## Effect of added lactate on Veillonella parvula spent medium during growth with nitrate

Veillonella parvula uses lactate as its main carbon source. Strain SKV38, carrying an insertion in the xdh (xanthine dehydrogenase) gene, was grown anaerobically with nitrate in yeast extract and casein digest broth, with or without 50 mM lactate. Culture supernatants were collected in mid-exponential phase and profiled by hydrophilic-interaction LC-MS.

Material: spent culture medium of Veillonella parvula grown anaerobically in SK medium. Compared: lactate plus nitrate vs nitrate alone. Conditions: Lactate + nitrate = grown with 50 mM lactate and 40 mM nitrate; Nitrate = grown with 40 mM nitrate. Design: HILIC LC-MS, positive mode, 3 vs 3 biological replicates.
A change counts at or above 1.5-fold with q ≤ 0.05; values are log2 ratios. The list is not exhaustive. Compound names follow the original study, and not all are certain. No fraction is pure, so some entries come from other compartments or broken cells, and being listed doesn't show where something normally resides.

Of 143 compounds tested, 7 were higher and 3 lower in “Lactate + nitrate” than in “Nitrate”.

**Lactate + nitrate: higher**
Molecule,Log2 ratio,Same direction in
Aspartic acid,+2.3,3/3
Norharmane,+2.0,3/3
Oleoyl ethanolamide,+1.7,3/3
Creatine,+0.8,3/3
N-Acetylhistidine,+0.8,3/3
Methionine sulfoxide,+0.8,3/3
Tryptamine,+0.7,3/3

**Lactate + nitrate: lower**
Compound,Log2 ratio,Same direction in
Phe-Ser,-1.0,3/3
Phe-Thr,-0.8,3/3
Phe-Gly,-0.6,3/3

Aspartic acid and norharmane are higher in supernatants of cultures given lactate. Several phenylalanine-containing dipeptides are lower, suggesting more uptake of these peptides.